== Protein content of middle temporal cortex grey matter from cognitively unimpaired middle-aged human donors (1 to 334 of 5349) ==

Grey matter was laser-microdissected from frozen post-mortem middle temporal lobe of people aged roughly 56 to 70 who were cognitively unimpaired before death. They serve as the age-matched reference for early-onset Alzheimer's disease. Proteins were digested and measured by label-free data-independent mass spectrometry against a brain-specific spectral library.

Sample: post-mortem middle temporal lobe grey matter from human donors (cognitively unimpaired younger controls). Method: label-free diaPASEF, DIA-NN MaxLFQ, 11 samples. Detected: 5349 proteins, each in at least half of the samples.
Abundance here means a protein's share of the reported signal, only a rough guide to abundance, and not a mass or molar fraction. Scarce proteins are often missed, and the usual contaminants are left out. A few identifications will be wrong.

ACTB [A0A6Q8PFE4]: 14000 ppm; PLP1 [P60201]: 13000 ppm; TUBB3 [Q13509]: 13000 ppm; TUBB2A [Q13885]: 9800 ppm; GNAO1 [P09471]: 9500 ppm; GNB4 [Q9HAV0]: 8800 ppm; TUBA1B [P68363]: 8500 ppm; TUBB2B [Q9BVA1]: 8200 ppm; HBB [P68871]: 8100 ppm; ATP1A1 [P05023]: 8000 ppm; TUBA4A [P68366]: 8000 ppm; CKB [P12277]: 7700 ppm; ATP1B1 [P05026]: 7100 ppm; YWHAE [P62258]: 6800 ppm; H2BC12 [O60814]: 6600 ppm; ATP5F1A [P25705]: 6600 ppm; TUBB [P07437]: 6600 ppm; TUBB4B [P68371]: 6200 ppm; CNP [P09543]: 5900 ppm; H4C1 [P62805]: 5600 ppm.
SLC25A3 [Q00325]: 5600 ppm; STXBP1 [P61764]: 5600 ppm; HBA1 [P69905]: 5500 ppm; YWHAZ [P63104]: 5400 ppm; TUBB4A [P04350]: 5300 ppm; ATP5F1B [P06576]: 5300 ppm; GAPDH [P04406]: 5000 ppm; CAMK2A [Q9UQM7]: 5000 ppm; MT-CO2 [P00403]: 4900 ppm; LDHA [P00338]: 4800 ppm; YWHAG [P61981]: 4800 ppm; HSP90AB1 [P08238]: 4700 ppm; ATP1A2 [P50993]: 4500 ppm; LDHB [P07195]: 4300 ppm; NEFM [P07197]: 4300 ppm; H2AZ1 [P0C0S5]: 4300 ppm; SLC25A6 [P12236]: 4100 ppm; MBP [A8MZH3]: 4100 ppm; STX1B [P61266]: 4000 ppm; VDAC1 [P21796]: 3900 ppm.
GPM6A [P51674]: 3900 ppm; GOT2 [P00505]: 3800 ppm; SYP [P08247]: 3700 ppm; NEFL [P07196]: 3600 ppm; ACTG1 [I3L3R2]: 3500 ppm; NEFH [P12036]: 3500 ppm; SNAP25 [P60880]: 3400 ppm; SYNGR1 [O43759]: 3300 ppm; VIM [P08670]: 3300 ppm; CALM1 [P0DP23]: 3100 ppm; DNM1 [Q05193]: 3100 ppm; PKM [P14618]: 3100 ppm; CLTC [Q00610]: 3000 ppm; CD47 [Q08722]: 3000 ppm; VDAC2 [P45880]: 3000 ppm; UCHL1 [P09936]: 2900 ppm; SYT1 [P21579]: 2900 ppm; ALDOA [P04075]: 2800 ppm; NSF [A0A994J5X9]: 2800 ppm; CS [O75390]: 2800 ppm.
RAB3A [P20336]: 2700 ppm; RAB35 [Q15286]: 2700 ppm; MDH1 [P40925]: 2600 ppm; H3-3A [P84243]: 2600 ppm; NCAM1 [P13591]: 2600 ppm; GPI [P06744]: 2600 ppm; ATP1A3 [P13637]: 2600 ppm; COX4I1 [P13073]: 2600 ppm; GFAP [P14136]: 2600 ppm; CKMT1A [P12532]: 2600 ppm; GDI1 [P31150]: 2600 ppm; SYN1 [P17600]: 2600 ppm; YWHAB [P31946]: 2500 ppm; DPYSL3 [Q14195]: 2500 ppm; THY1 [P04216]: 2400 ppm; HK1 [P19367]: 2400 ppm; VDAC3 [Q9Y277]: 2300 ppm; HSP90AA1 [P07900]: 2300 ppm; RAC1 [P63000]: 2300 ppm; SPTAN1 [Q13813]: 2300 ppm.
EEF1A1 [P68104]: 2200 ppm; VAMP2 [P63027]: 2200 ppm; DPYSL2 [A0A1C7CYX9]: 2200 ppm; CFL1 [P23528]: 2100 ppm; SLC1A3 [P43003]: 2100 ppm; CNTN1 [Q12860]: 2100 ppm; SPTBN1 [A0A087WUZ3]: 2000 ppm; HBD [P02042]: 2000 ppm; SLC25A4 [P12235]: 2000 ppm; SIRPA [P78324]: 2000 ppm; MAP1B [P46821]: 2000 ppm; ATP6V0D1 [P61421]: 2000 ppm; INA [Q16352]: 1900 ppm; SYNGR3 [O43761]: 1900 ppm; MDH2 [P40926]: 1900 ppm; SH3GL2 [Q99962]: 1900 ppm; ATP6V0A1 [Q93050]: 1800 ppm; TPPP [O94811]: 1800 ppm; GLUD1 [P00367]: 1800 ppm; STX1A [Q16623]: 1700 ppm.
PPP3CA [Q08209]: 1700 ppm; GNB1 [F6UT28]: 1600 ppm; HSPD1 [P10809]: 1600 ppm; PICALM [Q13492]: 1600 ppm; SLC25A11 [Q02978]: 1600 ppm; ATP6V1B2 [P21281]: 1600 ppm; TNR [Q92752]: 1600 ppm; SEPTIN11 [Q9NVA2]: 1600 ppm; ATP6V1A [P38606]: 1600 ppm; ATP2B1 [P20020]: 1600 ppm; ATP5MF-PTCD1 [G3V325]: 1600 ppm; UBC [F5H265]: 1500 ppm; SLC1A2 [P43004]: 1500 ppm; YWHAH [Q04917]: 1500 ppm; HSPA8 [A8K7Q2]: 1500 ppm; AP2S1 [P53680]: 1500 ppm; UQCRC1 [P31930]: 1500 ppm; ATP5F1C [P36542]: 1500 ppm; YWHAQ [P27348]: 1500 ppm; CEND1 [Q8N111]: 1400 ppm.
ENO2 [P09104]: 1400 ppm; PRRT2 [Q7Z6L0]: 1400 ppm; PACSIN1 [Q9BY11]: 1400 ppm; RTN3 [O95197]: 1400 ppm; WDR47 [O94967]: 1400 ppm; VCAN [P13611]: 1400 ppm; CD9 [P21926]: 1400 ppm; BASP1 [P80723]: 1400 ppm; ATP6V1E1 [P36543]: 1400 ppm; EPB41L3 [Q9Y2J2]: 1400 ppm; HNRNPA2B1 [P22626]: 1400 ppm; GOT1 [P17174]: 1400 ppm; COX6C [P09669]: 1300 ppm; PHB1 [P35232]: 1300 ppm; ATP5PO [P48047]: 1300 ppm; AP2M1 [Q96CW1]: 1300 ppm; SLC17A7 [Q9P2U7]: 1300 ppm; SEPTIN3 [Q9UH03]: 1300 ppm; RTN1 [Q16799]: 1300 ppm; GAP43 [P17677]: 1300 ppm.
NDUFA13 [Q9P0J0]: 1200 ppm; ARF1 [A0A8V8TNZ5]: 1200 ppm; NDUFA4 [O00483]: 1200 ppm; UQCRC2 [P22695]: 1200 ppm; AP2A1 [O95782]: 1200 ppm; SYN2 [Q92777]: 1200 ppm; RAB1B [Q9H0U4]: 1200 ppm; ATP5MG [O75964]: 1200 ppm; ANXA6 [P08133]: 1200 ppm; RALA [P11233]: 1200 ppm; SNAP91 [O60641]: 1200 ppm; ATP5PD [O75947]: 1200 ppm; NDRG2 [Q9UN36]: 1100 ppm; IGSF8 [Q969P0]: 1100 ppm; ADD1 [P35611]: 1100 ppm; SLC25A5 [P05141]: 1100 ppm; NEGR1 [Q7Z3B1]: 1100 ppm; PYGB [P11216]: 1100 ppm; NFASC [O94856]: 1100 ppm; PTPRZ1 [P23471]: 1100 ppm.
CTSD [P07339]: 1100 ppm; TUFM [P49411]: 1100 ppm; CAMK2G [Q13555]: 1000 ppm; AP2B1 [P63010]: 1000 ppm; COX5A [P20674]: 1000 ppm; NSMF [Q6X4W1]: 1000 ppm; ACO2 [Q99798]: 1000 ppm; PRDX3 [P30048]: 1000 ppm; SEPTIN7 [Q16181]: 1000 ppm; ATP5PB [P24539]: 1000 ppm; GLS [O94925]: 1000 ppm; GLUL [P15104]: 1000 ppm; SV2B [Q7L1I2]: 1000 ppm; PHB2 [Q99623]: 1000 ppm; NAPB [Q9H115]: 1000 ppm; PDHB [P11177]: 1000 ppm; CAMK2B [A0A8V8TQU4]: 1000 ppm; AMPH [P49418]: 980 ppm; PGK1 [P00558]: 980 ppm; SLC25A22 [Q9H936]: 960 ppm.
ATP6V1H [Q9UI12]: 960 ppm; RAB6A [P20340]: 960 ppm; HSPA12A [O43301]: 950 ppm; AP2A2 [O94973]: 950 ppm; FTH1 [P02794]: 940 ppm; COX7A2 [P14406]: 940 ppm; H2AC20 [Q16777]: 940 ppm; HSPA9 [P38646]: 930 ppm; ATP1B2 [P14415]: 930 ppm; ALDOC [P09972]: 930 ppm; PFN2 [P35080]: 910 ppm; ADD2 [P35612]: 910 ppm; TPI1 [P60174]: 900 ppm; MAPT [P10636]: 900 ppm; GNAI2 [P04899]: 890 ppm; CAPZA2 [P47755]: 890 ppm; NCDN [Q9UBB6]: 890 ppm; VSNL1 [P62760]: 880 ppm; MAP2 [A0A669KB77]: 880 ppm; UBA1 [P22314]: 880 ppm.
SLC25A12 [O75746]: 870 ppm; ENO3 [P13929]: 870 ppm; IMMT [Q16891]: 860 ppm; PEBP1 [P30086]: 860 ppm; NPTN [Q9Y639]: 860 ppm; CAP2 [P40123]: 850 ppm; DLAT [P10515]: 850 ppm; NDUFS1 [P28331]: 850 ppm; SEPTIN9 [Q9UHD8]: 840 ppm; GPM6B [Q13491]: 840 ppm; GNAI1 [P63096]: 840 ppm; CNTNAP1 [P78357]: 840 ppm; CYC1 [P08574]: 840 ppm; SNCB [Q16143]: 840 ppm; SNCA [P37840]: 830 ppm; TUBB8 [Q3ZCM7]: 830 ppm; PPIA [P62937]: 830 ppm; ACTN1 [P12814]: 830 ppm; PPP2R1A [P30153]: 830 ppm; PLLP [Q9Y342]: 820 ppm.
PRDX5 [P30044]: 820 ppm; RAB5A [P20339]: 810 ppm; OPCML [Q14982]: 810 ppm; MT-ATP6 [P00846]: 810 ppm; GSTM3 [P21266]: 800 ppm; HSPA1A [P0DMV8]: 790 ppm; PDHA1 [P08559]: 790 ppm; CRYAB [P02511]: 780 ppm; RAB2A [P61019]: 780 ppm; ATP6AP1 [Q15904]: 780 ppm; OGDHL [Q9ULD0]: 770 ppm; PFKP [Q01813]: 770 ppm; UQCR10 [Q9UDW1]: 760 ppm; CISD1 [Q9NZ45]: 760 ppm; SPTBN2 [O15020]: 760 ppm; SUCLA2 [Q9P2R7]: 760 ppm; BCAN [Q96GW7]: 760 ppm; PRKCA [P17252]: 740 ppm; MAPK1 [P28482]: 740 ppm; CBR1 [P16152]: 740 ppm.
CADM3 [Q8N126]: 730 ppm; PURA [Q00577]: 720 ppm; SEPTIN5 [Q99719]: 720 ppm; ATP5F1D [P30049]: 720 ppm; RAB7A [P51149]: 720 ppm; PRDX1 [Q06830]: 710 ppm; CORO1A [P31146]: 700 ppm; SV2A [Q7L0J3]: 700 ppm; PHYHIP [Q92561]: 690 ppm; DNM1L [O00429]: 690 ppm; AQP4 [P55087]: 690 ppm; DSTN [P60981]: 690 ppm; ALDH5A1 [P51649]: 680 ppm; NDUFS3 [O75489]: 670 ppm; NIPSNAP1 [Q9BPW8]: 670 ppm; MAG [P20916]: 660 ppm; PRDX2 [P32119]: 660 ppm; IDH2 [P48735]: 660 ppm; CLDN11 [O75508]: 660 ppm; NIPSNAP2 [O75323]: 650 ppm.
DPP6 [P42658]: 650 ppm; ATP2A2 [P16615]: 650 ppm; MOG [Q16653]: 640 ppm; ATP6V1C1 [P21283]: 640 ppm; MAP1LC3A [Q9H492]: 640 ppm; MGST3 [O14880]: 640 ppm; ANXA5 [P08758]: 640 ppm; NDUFS2 [O75306]: 640 ppm; CCT8 [P50990]: 630 ppm; BSG [P35613]: 630 ppm; HNRNPC [P07910]: 630 ppm; DLST [P36957]: 630 ppm; PALM [O75781]: 630 ppm; EEF1A2 [Q05639]: 630 ppm; MAP2K1 [Q02750]: 620 ppm; GNAQ [P50148]: 620 ppm; S100B [P04271]: 620 ppm; H2BC20P [Q6DN03]: 620 ppm; LANCL1 [O43813]: 620 ppm; TKT [P29401]: 620 ppm.
TMOD2 [Q9NZR1]: 620 ppm; RAB2B [Q8WUD1]: 620 ppm; GDI2 [P50395]: 620 ppm; NDUFA6 [P56556]: 610 ppm; MTCH2 [Q9Y6C9]: 610 ppm; SLC3A2 [P08195]: 610 ppm; PHGDH [O43175]: 610 ppm; VCP [P55072]: 610 ppm; EPB41L1 [A0A1B0GTW6]: 610 ppm; RAB5C [P51148]: 610 ppm; UBE2N [P61088]: 610 ppm; NRCAM [Q92823]: 610 ppm; CLTA [P09496]: 600 ppm; SFXN1 [Q9H9B4]: 600 ppm; NDUFB10 [O96000]: 600 ppm; PFKM [P08237]: 600 ppm; ACTR2 [P61160]: 590 ppm; ALDH2 [P05091]: 590 ppm; TPM3 [P06753]: 590 ppm; MAPRE3 [Q9UPY8]: 590 ppm.
DYNC1H1 [Q14204]: 590 ppm; ENO1 [P06733]: 590 ppm; CAPZB [P47756]: 590 ppm; NME2 [P22392]: 590 ppm; ARPC4 [P59998]: 590 ppm; NDUFA5 [Q16718]: 580 ppm; FH [P07954]: 580 ppm; CADM2 [Q8N3J6]: 580 ppm; RAP2A [P10114]: 580 ppm; VPS35 [Q96QK1]: 580 ppm; ACTR1A [P61163]: 580 ppm; SCRN1 [Q12765]: 570 ppm; H1-4 [P10412]: 570 ppm; ATP2B4 [P23634]: 570 ppm; AK1 [P00568]: 570 ppm; LSAMP [Q13449]: 570 ppm; SEPTIN8 [Q92599]: 560 ppm; FLOT1 [O75955]: 560 ppm; CRMP1 [Q14194]: 560 ppm; PEA15 [Q15121]: 560 ppm.
NTM [Q9P121]: 560 ppm; PDIA3 [P30101]: 560 ppm; TAGLN3 [Q9UI15]: 560 ppm; PRNP [P04156]: 560 ppm; HSD17B12 [Q53GQ0]: 560 ppm; NDUFB4 [O95168]: 560 ppm; RAP2B [P61225]: 550 ppm; NDUFV2 [P19404]: 550 ppm; QDPR [P09417]: 550 ppm; OTUB1 [Q96FW1]: 550 ppm; NDUFB11 [Q9NX14]: 550 ppm; EHD3 [Q9NZN3]: 540 ppm; APP [P05067]: 540 ppm; PDXK [O00764]: 540 ppm.

Cytoskeletal and neuronal proteins lead the list: tubulins, beta-actin, neurofilament chains, G-protein subunits, the sodium pump and synaptic proteins such as STXBP1, synaptophysin and SNAP25. Myelin proteins (PLP1, CNP, MBP) rank high even though grey matter was dissected, which reflects myelinated axons running through the cortex. Haemoglobin chains come from blood left in the tissue.